**PUF60 (Poly(U)-binding-splicing factor PUF60) in Homo sapiens [Q9UHX1] (entries 1 to 265 of 1063)**

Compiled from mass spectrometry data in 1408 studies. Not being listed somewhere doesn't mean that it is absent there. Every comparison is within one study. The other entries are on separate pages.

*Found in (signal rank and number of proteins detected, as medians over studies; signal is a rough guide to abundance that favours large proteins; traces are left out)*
* mammary xenograft tumor (Homo sapiens with Mus musculus) — #87 of 8100 (1 study)
* HMC3 cells — #200 of 8100 (2 studies, 180 to 220)
* MKN45 cells — #110 of 2400 (1 study)
* KYSE-270 cells — #210 of 8300 (1 study)
* JJN-3 cells — #220 of 8400 (1 study)
* iPSC-derived neuronal cells — #220 of 7600 (1 study)
* HFE145 cells — #130 of 2400 (1 study)
* KBM-7 cells — #250 of 7500 (1 study)
* Flp-In T-REx 293 cells — #270 of 8300 (1 study)
* LP-1 cells — #280 of 8100 (1 study)
* COR-L24 cells — #310 of 8500 (1 study)
* NALM-6 cells — #300 of 8100 (1 study)
* SU.86.86 cells — #300 of 7900 (1 study)
* SK-MEL-239 cells — #260 of 4700 (1 study)
* A1847 cells — #260 of 4400 (1 study)
* cervical squamous cell carcinoma cells — #330 of 6300 (1 study)
* MEL202 R625G-DEG cells — #370 of 7900 (1 study)
* NUGC-4 cells — #200 of 2300 (1 study)
* MOLT-4 cells — #310 of 5600 (2 studies, 200 to 420)
* osteosarcoma cells — #360 of 7100 (1 study)
* TT cells — #380 of 8100 (1 study)
* stem cell-derived cerebral organoids — #320 of 5600 (1 study)
* HSC-6 cells — #240 of 3200 (1 study)
* TEX cells — #350 of 6800 (1 study)
* iPSC-derived neural cells — #390 of 8300 (1 study)
* NCI-H929 cells — #400 of 8500 (1 study)
* SCC13 cells — #280 of 4400 (1 study)
* LM2 cells — #370 of 7400 (1 study)
* A673 cells — #330 of 5900 (2 studies, 310 to 360)
* iPSC-derived midbrain progenitor cells — #360 of 6700 (1 study)
* 293T cells (Homo sapiens with Severe acute respiratory syndrome coronavirus 2) — #380 of 7600 (1 study)
* KURAMOCHI cells — #310 of 5100 (1 study)
* bladder cancer cell lines — #310 of 4900 (1 study)
* Huh7 cells (Homo sapiens with MERS coronavirus) — #380 of 6900 (1 study)
* Merkel cell carcinoma xenograft tumor (Homo sapiens with Mus musculus) — #480 of 11000 (1 study)
* fibroblasts (Homo sapiens with Human betaherpesvirus 5) — #380 of 6900 (1 study)
* EGI-1 cells — #350 of 5800 (1 study)
* HAP1 cells — #390 of 7100 (11 studies, middle half 340 to 510)
* cancer cell lines — #390 of 6900 (2 studies, 320 to 470)
* Huh-7 Lunet cells — #250 of 2700 (1 study)
* OPM-2 cells — #430 of 8100 (1 study)
* brain organoids (Homo sapiens with Oropouche virus) — #350 of 5200 (1 study)
* MelJuSo cells — #340 of 5000 (2 studies, 320 to 370)
* medulloblastoma — #430 of 7700 (2 studies, 270 to 580)
* mammary epithelial and breast cancer cell lines — #320 of 4300 (1 study)
* C-28/I2 cells — #300 of 3800 (1 study)
* QBI-293 cells — #410 of 7000 (1 study)
* U1 cells (Homo sapiens with Human immunodeficiency virus 1) — #400 of 6400 (1 study)
* SF188 cells — #260 of 2800 (1 study)
* Calu-3 cells (Homo sapiens with Severe acute respiratory syndrome coronavirus 2) — #440 of 7400 (4 studies, 240 to 1200)
* OMM2.3 cells — #290 of 3300 (1 study)
* LS180 cells — #530 of 11000 (1 study)
* ovarian clear cell carcinoma cells — #400 of 6100 (1 study)
* U2OS cells — #360 of 4800 (20 studies, middle half 220 to 480)
* A549 cells (Homo sapiens with Human adenovirus C serotype 5) — #380 of 5600 (1 study)
* HFFF-TERT fibroblasts (Homo sapiens with Human betaherpesvirus 5) — #430 of 7000 (2 studies, 380 to 490)
* UM-UC-3 cells — #340 of 4100 (2 studies)
* Huh7 cells (Homo sapiens with SARS coronavirus) — #420 of 6500 (1 study)
* DAOY cells — #400 of 5900 (2 studies, 390 to 420)
* GP2d cells — #410 of 6200 (1 study)
* peripheral blood leukemia cells — #400 of 5600 (3 studies, 350 to 610)
* brain endothelial cells — #490 of 8500 (1 study)
* embryonic stem cells — #450 of 7100 (6 studies, 310 to 620)
* SKOV3-IP1 cells — #420 of 6300 (1 study)
* OE33 cells — #360 of 4600 (2 studies, 240 to 480)
* neural stem cells — #490 of 8400 (2 studies, 390 to 590)
* NCI-H1568 cells — #450 of 7200 (1 study)
* A2780 cells — #420 of 6100 (4 studies, 350 to 490)
* 1321N1 cells — #560 of 11000 (1 study)
* RKO cells — #390 of 5200 (9 studies, middle half 380 to 560)
* NCI-H660 cells — #530 of 9500 (1 study)
* HCT116 cells — #390 of 5100 (34 studies, middle half 360 to 470)
* SeAx cells — #320 of 3500 (1 study)
* gastric cancer cell lines — #480 of 7500 (1 study)
* OCI-Ly1 cells — #490 of 7900 (1 study)
* 451Lu cells — #350 of 4000 (1 study)
* MO3.13 cells — #240 of 1800 (4 studies, 100 to 360)
* 1411H cells — #250 of 2100 (1 study)
* neural progenitor cells — #420 of 5700 (5 studies, 210 to 620)
* Flp-In 293 cells — #490 of 7700 (1 study)
* giant cell tumor of bone cells — #470 of 7000 (1 study)
* SNU-C5 cells (Homo sapiens with Escherichia coli) — #540 of 9100 (1 study)
* iPSC-derived astrocytes (Homo sapiens with JC polyomavirus) — #490 of 7600 (1 study)
* cholangiocytes — #490 of 7500 (1 study)
* T-REx-293 cells — #480 of 7100 (2 studies, 400 to 550)
* trophectoderm-like cells — #530 of 8600 (1 study)
* AC16 cells — #460 of 6500 (2 studies, 340 to 580)
* SW480 and SW620 cells — #340 of 3700 (1 study)
* LNCaP AI cells — #470 of 6700 (1 study)
* SK-N-BE(2) cells (Homo sapiens with Human alphaherpesvirus 3) — #430 of 5600 (1 study)
* ventricular zone — #290 of 2600 (1 study)
* PSN1 cells — #550 of 8900 (1 study)
* Mast97 cells — #550 of 8700 (1 study)
* SNU-C5 cells — #520 of 8000 (1 study)
* dermal microvascular endothelial cells — #480 of 6700 (2 studies, 260 to 700)
* luminal progenitor cells — #450 of 5800 (1 study)
* MUTZ-3 cells — #380 of 4200 (1 study)
* MD55A3 cells — #520 of 7700 (1 study)
* ALL-SIL cells — #340 of 3300 (1 study)
* Ewing sarcoma xenograft tumors (Homo sapiens with Mus musculus) — #450 of 5600 (1 study)
* MAST109 cells — #560 of 8700 (1 study)
* acute myeloid leukemia cells — #390 of 4300 (1 study)
* retinal pigment epithelium — #510 of 7100 (1 study)
* HEK293 Flp-In cells — #560 of 8400 (1 study)
* SCC-25 cells — #340 of 3300 (1 study)
* peripheral blood AML blasts — #450 of 5500 (1 study)
* AC16 cells (Homo sapiens with Severe acute respiratory syndrome coronavirus 2) — #400 of 4400 (1 study)
* D283 Med cells — #600 of 9600 (1 study)
* tonsil — #430 of 5000 (1 study)
* kidney endothelial cells — #570 of 8500 (1 study)
* K029A cells — #500 of 6600 (1 study)
* DU145 cells — #490 of 6200 (2 studies, 390 to 580)
* lung endothelial cells — #570 of 8500 (1 study)
* BT-549 cells — #480 of 5900 (4 studies, 360 to 990)
* HBLAK cells — #300 of 2400 (1 study)
* cortical plate — #320 of 2600 (1 study)
* Huh7 xenograft tumor (Homo sapiens with Mus musculus) — #420 of 4400 (1 study)
* HEK293T cells (Homo sapiens with Severe acute respiratory syndrome coronavirus 2) — #450 of 5200 (1 study)
* HUVEC-CS cells — #480 of 5900 (1 study)
* IMR-90 cells — #550 of 7500 (1 study)
* Jurkat cells — #480 of 5600 (19 studies, middle half 410 to 610)
* WPMY-1 cells — #350 of 3100 (1 study)
* VM-Cub-1 cells — #310 of 2400 (1 study)
* OVCAR-8 cells — #500 of 6000 (3 studies, 230 to 530)
* ERα-CALUX cells — #440 of 4700 (1 study)
* KG-1 cells — #500 of 6000 (1 study)
* A375R cells — #490 of 5600 (1 study)
* colon cancer cells — #510 of 6100 (1 study)
* Kasumi-1 cells — #460 of 5000 (2 studies, 220 to 700)
* EA.hy926 cells — #580 of 7900 (2 studies, 440 to 720)
* iPSC-derived dopaminergic neurons — #610 of 8800 (1 study)
* HPB-ALL cells — #370 of 3200 (1 study)
* medulloblastoma tumor — #600 of 8300 (1 study)
* SW1710 cells — #330 of 2500 (1 study)
* urothelial cells — #570 of 7500 (1 study)
* Hs 578T cells — #500 of 5600 (2 studies, 230 to 770)
* U251 cells — #490 of 5400 (3 studies, 330 to 670)
* IGROV1 cells — #480 of 5200 (1 study)
* WaGa cells (Homo sapiens with Merkel cell polyomavirus) — #430 of 4200 (1 study)
* telencephalic organoids — #510 of 5900 (1 study)
* N/TERT-1 keratinocytes — #560 of 6900 (1 study)
* LPS141 cells — #550 of 6600 (1 study)
* hESC-derived organoids — #570 of 7200 (1 study)
* liver endothelial cells — #620 of 8400 (1 study)
* WM-266-4 cells — #330 of 2500 (1 study)
* 293T cells — #500 of 5400 (2 studies, 370 to 620)
* A431/CCKBR cells — #400 of 3500 (1 study)
* 1BR3-hTERT cells — #580 of 7400 (1 study)
* low-grade serous ovarian cancer cells — #390 of 3400 (1 study)
* Panc 10.05 cells — #500 of 5500 (1 study)
* RT-112 cells — #340 of 2600 (2 studies, 220 to 470)
* cardiac endothelial cells — #620 of 8400 (1 study)
* cultured cancer cells — #620 of 8300 (1 study)
* HEK293T cells — #470 of 4700 (50 studies, middle half 390 to 610)
* aortic endothelial cells — #530 of 6100 (2 studies, 490 to 580)
* embryoid bodies — #580 of 7200 (1 study)
* KCNR cells — #640 of 8700 (1 study)
* NB1 cells — #620 of 8300 (2 studies, 390 to 860)
* CD34+ bone marrow cells — #440 of 4100 (1 study)
* LN-229 cells — #370 of 2900 (1 study)
* HaCaT cells (Homo sapiens with Human alphaherpesvirus 1) — #520 of 5800 (1 study)
* urothelial cells (Homo sapiens with BK polyomavirus) — #600 of 7500 (1 study)
* renal proximal tubular epithelial cells — #600 of 7500 (1 study)
* SK-MEL-147 cells — #620 of 8000 (1 study)
* renal proximal tubular epithelial cells (Homo sapiens with BK polyomavirus) — #600 of 7500 (1 study)
* endothelial colony forming cells — #630 of 8300 (1 study)
* PNT1A cells — #510 of 5300 (1 study)
* SU-DIPGXIII cells — #360 of 2600 (1 study)
* ES-2 cells — #490 of 4800 (1 study)
* KG-1a cells — #540 of 6000 (1 study)
* differentiated neural progenitor cells — #540 of 5900 (1 study)
* MCF7 and T47D cells — #610 of 7400 (1 study)
* KM12 cells — #520 of 5500 (2 studies, 260 to 790)
* CHME3 cells — #440 of 3800 (1 study)
* HK-2 cells — #480 of 4600 (2 studies, 380 to 590)
* SW1990 cells — #590 of 7000 (1 study)
* HEK293 cells — #530 of 5500 (51 studies, middle half 390 to 650)
* induced pluripotent stem cells — #590 of 7000 (20 studies, middle half 480 to 690)
* peripheral blood leukocytes — #460 of 4100 (1 study)
* A549 cells (Homo sapiens with Influenza A virus) — #600 of 7100 (4 studies, 520 to 630)
* PeTa cells — #430 of 3700 (1 study)
* prostate cancer cells — #480 of 4500 (4 studies, 90 to 710)
* iPS cells — #420 of 3400 (5 studies, 350 to 890)
* iPSC-derived endothelial cells — #590 of 6700 (1 study)
* KARPAS-45 cells — #420 of 3400 (1 study)
* H1688 cells — #340 of 2200 (1 study)
* MDA-MB-468 cells — #550 of 5600 (5 studies, 430 to 700)
* HEL cells — #540 of 5500 (1 study)
* neurons — #560 of 5800 (1 study)
* KMS-34 cells — #500 of 4700 (1 study)
* breast cell lines — #360 of 2300 (1 study)
* MDA-MB-231-LM2 cells — #550 of 5600 (1 study)
* pancreatic stellate cells — #480 of 4200 (1 study)
* KM12SM cells — #610 of 6700 (1 study)
* P12-ICHIKAWA cells — #430 of 3300 (1 study)
* Caco-2 cells (Homo sapiens with Severe acute respiratory syndrome coronavirus 2) — #530 of 5100 (4 studies, 330 to 540)
* MDA-MB-436 cells — #300 of 1600 (1 study)
* RPMI-8226 cells — #520 of 4900 (3 studies, 380 to 940)
* RC-K8 cells — #660 of 7800 (1 study)
* cultured breast cell line — #620 of 6900 (1 study)
* LOUCY cells — #450 of 3600 (1 study)
* A375 cells — #570 of 5800 (15 studies, middle half 390 to 600)
* CCRF-CEM cells — #450 of 3600 (1 study)
* double-positive cells — #570 of 5800 (1 study)
* A431 cells — #590 of 6200 (4 studies, 190 to 730)
* OVSAHO cells — #530 of 5000 (1 study)
* A549-ACE2 cells (Homo sapiens with Severe acute respiratory syndrome coronavirus 2) — #570 of 5700 (3 studies, 250 to 800)
* Caco-2 cells — #510 of 4500 (7 studies, 320 to 2100)
* BLM cells — #670 of 7700 (1 study)
* KM12C cells — #630 of 6800 (1 study)
* GAMG cells — #640 of 7000 (2 studies, 420 to 870)
* HPNE cells — #540 of 4900 (1 study)
* pluripotent stem cells — #580 of 5600 (1 study)
* BJ-5ta cells — #620 of 6400 (1 study)
* A549-ACE2 cells — #580 of 5700 (3 studies, 210 to 800)
* A549-hACE2 cells — #630 of 6700 (1 study)
* SIG-M5 cells — #590 of 5800 (1 study)
* MCF7 cells — #500 of 4200 (35 studies, middle half 420 to 640)
* testis — #590 of 5700 (1 study)
* SK-N-BE(2) cells — #630 of 6600 (2 studies, 430 to 830)
* K562 cells — #600 of 5900 (24 studies, middle half 440 to 700)
* JHOC-5 cells — #640 of 6900 (2 studies, 630 to 660)
* Patu-T cells — #410 of 2800 (1 study)
* SW1463 cells — #720 of 8600 (1 study)
* MEG-01 cells — #670 of 7300 (2 studies, 490 to 840)
* blood outgrowth endothelial cells — #710 of 8300 (1 study)
* SW620 cells — #550 of 5000 (6 studies, 170 to 1100)
* MIA PaCa-2 cells — #550 of 5000 (12 studies, middle half 460 to 610)
* lymphoma cell lines — #750 of 9100 (1 study)
* MRC-5 cells — #460 of 3500 (1 study)
* BT-474 cells — #600 of 5800 (4 studies, 390 to 660)
* OCI-AML5 cells — #600 of 5900 (1 study)
* CD4+ T cells — #570 of 5200 (4 studies, 410 to 910)
* HCC1937 cells — #500 of 4100 (1 study)
* thymus — #440 of 3100 (1 study)
* A549 cells — #620 of 6200 (31 studies, middle half 470 to 770)
* CD4+CCR6+ T cells — #560 of 5000 (1 study)
* Huh7 cells — #640 of 6500 (14 studies, middle half 480 to 900)
* glioblastoma stem cells — #430 of 2900 (2 studies, 330 to 540)
* PEER cells — #460 of 3400 (1 study)
* LS1034 cells — #710 of 7900 (1 study)
* Huh1 cells — #610 of 5900 (2 studies, 590 to 640)
* colorectal cancer organoids — #540 of 4600 (4 studies, 370 to 770)
* glioma stem cells — #680 of 7000 (3 studies, 450 to 980)
* iPSC-derived neurons — #670 of 6900 (5 studies, 550 to 1300)
* cerebral organoids — #590 of 5400 (9 studies, middle half 330 to 630)
* HMy2.C1R cells — #710 of 7700 (1 study)
* MV4-11 cells — #660 of 6700 (5 studies, 330 to 840)
* VCaP cells — #640 of 6300 (2 studies, 490 to 790)
* NCI-H23 cells — #600 of 5400 (2 studies, 310 to 880)
* naive pluripotent stem cells — #530 of 4300 (1 study)
* HT-29 cells — #690 of 7100 (6 studies, 430 to 1500)
* H441 cells — #710 of 7600 (3 studies, 550 to 950)
* urothelial tumor cells — #500 of 3700 (1 study)
* tumor — #650 of 6200 (1 study)
* SUM159PT cells — #610 of 5600 (6 studies, 540 to 840)
* LS174T cells — #560 of 4700 (2 studies, 530 to 600)
* A549-hACE2 cells (Homo sapiens with Severe acute respiratory syndrome coronavirus 2) — #670 of 6700 (1 study)
* NT2-D1 cells — #570 of 4800 (1 study)
* OECM-1 cells — #670 of 6700 (1 study)
* 143B cells — #560 of 4500 (1 study)
* SH-SY5Y cells — #690 of 7100 (16 studies, middle half 590 to 800)
* HSB-2 cells — #480 of 3300 (1 study)
* neural stem cell spheroids — #420 of 2600 (1 study)
* Huh7 cells (Homo sapiens with Severe acute respiratory syndrome coronavirus 2) — #630 of 5900 (2 studies, 610 to 660)